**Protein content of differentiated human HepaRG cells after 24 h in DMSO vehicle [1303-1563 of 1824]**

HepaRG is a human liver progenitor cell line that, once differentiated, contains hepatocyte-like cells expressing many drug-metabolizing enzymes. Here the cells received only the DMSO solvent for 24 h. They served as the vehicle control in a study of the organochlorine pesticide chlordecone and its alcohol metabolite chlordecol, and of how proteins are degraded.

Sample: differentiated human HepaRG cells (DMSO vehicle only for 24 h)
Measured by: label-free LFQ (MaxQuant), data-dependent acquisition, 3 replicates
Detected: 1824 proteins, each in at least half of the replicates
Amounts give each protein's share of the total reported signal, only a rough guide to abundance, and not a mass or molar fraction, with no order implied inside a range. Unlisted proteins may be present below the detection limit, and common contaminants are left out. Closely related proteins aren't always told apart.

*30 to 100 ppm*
AADAC, Arylacetamide deacetylase [P22760]
ABCB1, ATP-dependent translocase ABCB1 [P08183]
ABCB8, Mitochondrial potassium channel ATP-binding subunit [Q9NUT2]
ACAD10, Acyl-CoA dehydrogenase family member 10 [Q6JQN1]
ACADS, Short-chain specific acyl-CoA dehydrogenase, mitochondrial [P16219]
ACTR1B, Beta-centractin [P42025]
ADH1C, Alcohol dehydrogenase 1C [P00326]
ADPRS, ADP-ribosylhydrolase ARH3 [Q9NX46]
ADSS1, Adenylosuccinate synthetase isozyme 1 [Q8N142]
AGPS, Alkyldihydroxyacetonephosphate synthase, peroxisomal [O00116]
AIMP2, Aminoacyl tRNA synthase complex-interacting multifunctional protein 2 [Q13155]
AKR1C4, Aldo-keto reductase family 1 member C4 [P17516]
ALDH18A1, Delta-1-pyrroline-5-carboxylate synthase [P54886]
ANXA3, Annexin A3 [P12429]
AP1M1/AP1M2, AP-1 complex subunit mu-1 [Q9BXS5]
AP2A1, AP-2 complex subunit alpha-1 [O95782]
AP2M1, AP-2 complex subunit mu [Q96CW1]
APCS, Serum amyloid P-component [P02743]
API5, Apoptosis inhibitor 5 [Q9BZZ5]
ATAD1, Outer mitochondrial transmembrane helix translocase [Q8NBU5]
ATAD3A, ATPase family AAA domain-containing protein 3A [Q9NVI7]
ATG3, Ubiquitin-like-conjugating enzyme ATG3 [Q9NT62]
ATL3, Atlastin-3 [Q6DD88]
ATP1B1, Sodium/potassium-transporting ATPase subunit beta-1 [P05026]
ATP2B4, Plasma membrane calcium-transporting ATPase 4 [P23634]
ATP6V1H, V-type proton ATPase subunit H [Q9UI12]
BID, BH3-interacting domain death agonist [P55957]
BIN1, Myc box-dependent-interacting protein 1 [O00499]
BOLA2, BolA-like protein 2 [Q9H3K6]
CARS2, Probable cysteine--tRNA ligase, mitochondrial [Q9HA77]
CAST, Calpastatin [P20810]
CAVIN3, Caveolae-associated protein 3 [Q969G5]
CCDC47, PAT complex subunit CCDC47 [Q96A33]
CDH2, Cadherin-2 [P19022]
CDK5, Cyclin-dependent kinase 5 [Q00535]
CHDH, Choline dehydrogenase, mitochondrial [Q8NE62]
CIRBP, Cold-inducible RNA-binding protein [Q14011]
CLPP, ATP-dependent Clp protease proteolytic subunit, mitochondrial [Q16740]
COPS4, COP9 signalosome complex subunit 4 [Q9BT78]
CP, Ceruloplasmin [P00450]
CPNE1, Copine-1 [Q99829]
CPSF7, Cleavage and polyadenylation specificity factor subunit 7 [Q8N684]
CSNK2A1/CSNK2A3, Casein kinase II subunit alpha [P68400]
CST3, Cystatin-C [P01034]
CTPS1, CTP synthase 1 [P17812]
CTTN, Src substrate cortactin [Q14247]
CYP27A1, Sterol 26-hydroxylase, mitochondrial [Q02318]
CYP2A6/CYP2A13/CYP2A7, Cytochrome P450 2A6 [P11509]
CYP51A1, Lanosterol 14-alpha demethylase [Q16850]
DAP3, Small ribosomal subunit protein mS29 [P51398]
DCTN1, Dynactin subunit 1 [Q14203]
DDAH2, Putative hydrolase DDAH2 [O95865]
DDI2, Protein DDI1 homolog 2 [Q5TDH0]
DLG1, Disks large homolog 1 [Q12959]
DNAJA2, DnaJ homolog subfamily A member 2 [O60884]
DNAJA3, DnaJ homolog subfamily A member 3, mitochondrial [Q96EY1]
DNAJB1, DnaJ homolog subfamily B member 1 [P25685]
DNAJB11, DnaJ homolog subfamily B member 11 [Q9UBS4]
DNM1L, Dynamin-1-like protein [O00429]
DNM2/DNM1/DNM3, Dynamin-2 [P50570]
DNPEP, Aspartyl aminopeptidase [Q9ULA0]
DPYSL3, Dihydropyrimidinase-related protein 3 [Q14195]
DSP, Desmoplakin [P15924]
DTYMK, Thymidylate kinase [P23919]
DUT, Deoxyuridine 5'-triphosphate nucleotidohydrolase, mitochondrial [P33316]
DYNC1LI1, Cytoplasmic dynein 1 light intermediate chain 1 [Q9Y6G9]
EHD4, EH domain-containing protein 4 [Q9H223]
EIF2S2, Eukaryotic translation initiation factor 2 subunit 2 [P20042]
EIF3B, Eukaryotic translation initiation factor 3 subunit B [P55884]
EIF3E, Eukaryotic translation initiation factor 3 subunit E [P60228]
EIF4A2, Eukaryotic initiation factor 4A-II [Q14240]
EIF4G2, Eukaryotic translation initiation factor 4 gamma 2 [P78344]
EIF5B, Eukaryotic translation initiation factor 5B [O60841]
EMD, Emerin [P50402]
EML2, Echinoderm microtubule-associated protein-like 2 [O95834]
ENPP1, Ectonucleotide pyrophosphatase/phosphodiesterase family member 1 [P22413]
ERGIC1, Endoplasmic reticulum-Golgi intermediate compartment protein 1 [Q969X5]
ESYT2, Extended synaptotagmin-2 [A0FGR8]
ETF1, Eukaryotic peptide chain release factor subunit 1 [P62495]
EZHIP, EZH inhibitory protein [Q86X51]
FAM120A, Constitutive coactivator of PPAR-gamma-like protein 1 [Q9NZB2]
FUBP3, Far upstream element-binding protein 3 [Q96I24]
GBP2, Guanylate-binding protein 2 [P32456]
GFPT1, Glutamine--fructose-6-phosphate aminotransferase [isomerizing] 1 [Q06210]
GGCT, Gamma-glutamylcyclotransferase [O75223]
GLS, Glutaminase kidney isoform, mitochondrial [O94925]
GLYCTK, Glycerate kinase [Q8IVS8]
GNAO1, Guanine nucleotide-binding protein G(o) subunit alpha [P09471]
GNAS, Guanine nucleotide-binding protein G(s) subunit alpha isoforms XLas [Q5JWF2]
GRSF1, G-rich sequence factor 1 [Q12849]
GSTT2B/GSTT2, Glutathione S-transferase theta-2B [P0CG30]
GUK1, Guanylate kinase [Q16774]
GYS1, Glycogen [starch] synthase, muscle [P13807]
H1-0, Histone H1.0 [P07305]
H4C1, Histone H4 [P62805]
HAAO, 3-hydroxyanthranilate 3,4-dioxygenase [P46952]
HARS1, Histidine--tRNA ligase, cytoplasmic [P12081]
HCCS, Holocytochrome c-type synthase [P53701]
HEBP1, Heme-binding protein 1 [Q9NRV9]
HNRNPR, Heterogeneous nuclear ribonucleoprotein R [O43390]
HNRNPUL1, Heterogeneous nuclear ribonucleoprotein U-like protein 1 [Q9BUJ2]
HOGA1, 4-hydroxy-2-oxoglutarate aldolase, mitochondrial [Q86XE5]
HPRT1, Hypoxanthine-guanine phosphoribosyltransferase [P00492]
HTRA1, Serine protease HTRA1 [Q92743]
HTRA2, Serine protease HTRA2, mitochondrial [O43464]
IAH1, Isoamyl acetate-hydrolyzing esterase 1 homolog [Q2TAA2]
INF2, Inverted formin-2 [Q27J81]
ITGA1, Integrin alpha-1 [P56199]
JPT2, Jupiter microtubule associated homolog 2 [Q9H910]
KLC4, Kinesin light chain 4 [Q9NSK0]
LAMTOR1, Ragulator complex protein LAMTOR1 [Q6IAA8]
LSM7, U6 snRNA-associated Sm-like protein LSm7 [Q9UK45]
LSS, Lanosterol synthase [P48449]
LUC7L2/LUC7L, Putative RNA-binding protein Luc7-like 2 [Q9Y383]
MAP2K1/MAP2K2, Dual specificity mitogen-activated protein kinase kinase 1 [Q02750]
MAPRE2, Microtubule-associated protein RP/EB family member 2 [Q15555]
MBNL1/MBNL3/MBNL2, Muscleblind-like protein 1 [Q9NR56]
MECR, Enoyl-[acyl-carrier-protein] reductase, mitochondrial [Q9BV79]
MIX23, Protein MIX23 [Q4VC31]
MME, Neprilysin [P08473]
MPC1, Mitochondrial pyruvate carrier 1 [Q9Y5U8]
MPC2, Mitochondrial pyruvate carrier 2 [O95563]
MPI, Mannose-6-phosphate isomerase [P34949]
MRPL15, Large ribosomal subunit protein uL15m [Q9P015]
MRPL18, Large ribosomal subunit protein uL18m [Q9H0U6]
MRPL23, Large ribosomal subunit protein uL23m [Q16540]
MRPL28, Large ribosomal subunit protein bL28m [Q13084]
MRPL35, Large ribosomal subunit protein bL35m [Q9NZE8]
MRPL4, Large ribosomal subunit protein uL4m [Q9BYD3]
MRPL40, Large ribosomal subunit protein mL40 [Q9NQ50]
MRPL41, Large ribosomal subunit protein mL41 [Q8IXM3]
MRPL45, Large ribosomal subunit protein mL45 [Q9BRJ2]
MRPL57, Large ribosomal subunit protein mL63 [Q9BQC6]
MRPS10, Small ribosomal subunit protein uS10m [P82664]
MRPS14, Small ribosomal subunit protein uS14m [O60783]
MRPS31, Small ribosomal subunit protein mS31 [Q92665]
MRPS34, Small ribosomal subunit protein mS34 [P82930]
MRPS5, Small ribosomal subunit protein uS5m [P82675]
MRPS7, Small ribosomal subunit protein uS7m [Q9Y2R9]
MTX2, Metaxin-2 [O75431]
MYO18A, Unconventional myosin-XVIIIa [Q92614]
MYO1B, Unconventional myosin-Ib [O43795]
NADK2, NAD kinase 2, mitochondrial [Q4G0N4]
NDUFA12, NADH dehydrogenase [ubiquinone] 1 alpha subcomplex subunit 12 [Q9UI09]
NDUFA7, NADH dehydrogenase [ubiquinone] 1 alpha subcomplex subunit 7 [O95182]
NDUFB11, NADH dehydrogenase [ubiquinone] 1 beta subcomplex subunit 11, mitochondrial [Q9NX14]
NDUFS5, NADH dehydrogenase [ubiquinone] iron-sulfur protein 5 [O43920]
NHERF2, Na(+)/H(+) exchange regulatory cofactor NHE-RF2 [Q15599]
NIBAN2, Protein Niban 2 [Q96TA1]
NLN, Neurolysin, mitochondrial [Q9BYT8]
NLRP13, NACHT, LRR and PYD domains-containing protein 13 [Q86W25]
NOMO3/NOMO1/NOMO2, BOS complex subunit NOMO3 [P69849]
NPLOC4, Nuclear protein localization protein 4 homolog [Q8TAT6]
NPTN, Neuroplastin [Q9Y639]
NT5C, 5'(3')-deoxyribonucleotidase, cytosolic type [Q8TCD5]
NT5DC1, 5'-nucleotidase domain-containing protein 1 [Q5TFE4]
NTPCR, Cancer-related nucleoside-triphosphatase [Q9BSD7]
NUCB2, Nucleobindin-2 [P80303]
OGDHL, 2-oxoglutarate dehydrogenase-like, mitochondrial [Q9ULD0]
OXSM, 3-oxoacyl-[acyl-carrier-protein] synthase, mitochondrial [Q9NWU1]
PAK2, Serine/threonine-protein kinase PAK 2 [Q13177]
PCNP, PEST proteolytic signal-containing nuclear protein [Q8WW12]
PDE12, 2',5'-phosphodiesterase 12 [Q6L8Q7]
PDHX, Pyruvate dehydrogenase protein X component, mitochondrial [O00330]
PEA15, Astrocytic phosphoprotein PEA-15 [Q15121]
PEF1, Peflin [Q9UBV8]
PFDN6, Prefoldin subunit 6 [O15212]
PFN2, Profilin-2 [P35080]
PLS1, Plastin-1 [Q14651]
PLXNB2, Plexin-B2 [O15031]
PMM2, Phosphomannomutase 2 [O15305]
PNP, Purine nucleoside phosphorylase [P00491]
PON2, Serum paraoxonase/arylesterase 2 [Q15165]
PON3, Serum paraoxonase/lactonase 3 [Q15166]
PPCS, Phosphopantothenate--cysteine ligase [Q9HAB8]
PPME1, Protein phosphatase methylesterase 1 [Q9Y570]
PRCP, Lysosomal Pro-X carboxypeptidase [P42785]
PREP, Prolyl endopeptidase [P48147]
PRRC1, Protein PRRC1 [Q96M27]
PSMB3, Proteasome subunit beta type-3 [P49720]
PSMB5, Proteasome subunit beta type-5 [P28074]
PSMB9, Proteasome subunit beta type-9 [P28065]
PSME3, Proteasome activator complex subunit 3 [P61289]
PYM1, Partner of Y14 and mago [Q9BRP8]
RAB21, Ras-related protein Rab-21 [Q9UL25]
RBBP4, Histone-binding protein RBBP4 [Q09028]
RDH14, Retinol dehydrogenase 14 [Q9HBH5]
RETSAT, All-trans-retinol 13,14-reductase [Q6NUM9]
RHOT2, Mitochondrial Rho GTPase 2 [Q8IXI1]
RO60, RNA-binding protein RO60 [P10155]
RPA2, Replication protein A 32 kDa subunit [P15927]
RRAS2, Ras-related protein R-Ras2 [P62070]
RTN4IP1, NAD(P)H oxidoreductase RTN4IP1, mitochondrial [Q8WWV3]
SARDH, Sarcosine dehydrogenase, mitochondrial [Q9UL12]
SBDS, Ribosome maturation protein SBDS [Q9Y3A5]
SCLY, Selenocysteine lyase [Q96I15]
SCO2, Protein SCO2 homolog, mitochondrial [O43819]
SCRN2, Secernin-2 [Q96FV2]
SEC61A1/SEC61A2, Protein transport protein Sec61 subunit alpha isoform 1 [P61619]
SEC62, Translocation protein SEC62 [Q99442]
SEPHS2, Selenide, water dikinase 2 [Q99611]
SERPINE1, Plasminogen activator inhibitor 1 [P05121]
SF3A3, Splicing factor 3A subunit 3 [Q12874]
SF3B2, Splicing factor 3B subunit 2 [Q13435]
SFN, 14-3-3 protein sigma [P31947]
SGTA, Small glutamine-rich tetratricopeptide repeat-containing protein alpha [O43765]
SKIC3, Superkiller complex protein 3 [Q6PGP7]
SKIC8, Superkiller complex protein 8 [Q9GZS3]
SLC25A18, Mitochondrial glutamate carrier 2 [Q9H1K4]
SLC27A2, Long-chain fatty acid transport protein 2 [O14975]
SLC35A4, SLC35A4 upstream open reading frame protein [L0R6Q1]
SNAP29, Synaptosomal-associated protein 29 [O95721]
SNX1, Sorting nexin-1 [Q13596]
SNX2, Sorting nexin-2 [O60749]
SNX5, Sorting nexin-5 [Q9Y5X3]
SNX9, Sorting nexin-9 [Q9Y5X1]
SQSTM1, Sequestosome-1 [Q13501]
SRP68, Signal recognition particle subunit SRP68 [Q9UHB9]
SRPRA, Signal recognition particle receptor subunit alpha [P08240]
SRRT, Serrate RNA effector molecule homolog [Q9BXP5]
SRSF11, Serine/arginine-rich splicing factor 11 [Q05519]
SRSF4, Serine/arginine-rich splicing factor 4 [Q08170]
SRSF6, Serine/arginine-rich splicing factor 6 [Q13247]
STAT1, Signal transducer and activator of transcription 1-alpha/beta [P42224]
STMN1, Stathmin [P16949]
STT3B, Dolichyl-diphosphooligosaccharide--protein glycosyltransferase subunit STT3B [Q8TCJ2]
STUB1, E3 ubiquitin-protein ligase CHIP [Q9UNE7]
SUPT16H, FACT complex subunit SPT16 [Q9Y5B9]
SYNJ2BP, Synaptojanin-2-binding protein [P57105]
TARS2, Threonine--tRNA ligase, mitochondrial [Q9BW92]
TBCB, Tubulin-folding cofactor B [Q99426]
TBL2, Transducin beta-like protein 2 [Q9Y4P3]
TBRG4, FAST kinase domain-containing protein 4 [Q969Z0]
TCEA1, Transcription elongation factor A protein 1 [P23193]
TFRC, Transferrin receptor protein 1 [P02786]
THNSL1, Threonine synthase-like 1 [Q8IYQ7]
TMEM192, Transmembrane protein 192 [Q8IY95]
TMX2, Thioredoxin-related transmembrane protein 2 [Q9Y320]
TNKS1BP1, 182 kDa tankyrase-1-binding protein [Q9C0C2]
TOM1, Target of Myb1 membrane trafficking protein [O60784]
TOMM22, Mitochondrial import receptor subunit TOM22 homolog [Q9NS69]
TOMM40, Mitochondrial import receptor subunit TOM40 homolog [O96008]
TRA2B, Transformer-2 protein homolog beta [P62995]
TRMT112, Multifunctional methyltransferase subunit TRM112-like protein [Q9UI30]
TTLL12, Tubulin--tyrosine ligase-like protein 12 [Q14166]
TUBB3, Tubulin beta-3 chain [Q13509]
TWF2, Twinfilin-2 [Q6IBS0]
UBAP2L, Ubiquitin-associated protein 2-like [Q14157]
UCHL3, Ubiquitin carboxyl-terminal hydrolase isozyme L3 [P15374]
UFC1, Ubiquitin-fold modifier-conjugating enzyme 1 [Q9Y3C8]
UFM1, Ubiquitin-fold modifier 1 [P61960]
UGT2B7, UDP-glucuronosyltransferase 2B7 [P16662]
VAMP3, Vesicle-associated membrane protein 3 [Q15836]
VASP, Vasodilator-stimulated phosphoprotein [P50552]
VAT1, Synaptic vesicle membrane protein VAT-1 homolog [Q99536]
VIL1, Villin-1 [P09327]
VPS29, Vacuolar protein sorting-associated protein 29 [Q9UBQ0]
VPS4B, Vacuolar protein sorting-associated protein 4B [O75351]
VTA1, Vacuolar protein sorting-associated protein VTA1 homolog [Q9NP79]
XPNPEP1, Xaa-Pro aminopeptidase 1 [Q9NQW7]
ZC3H15, Zinc finger CCCH domain-containing protein 15 [Q8WU90]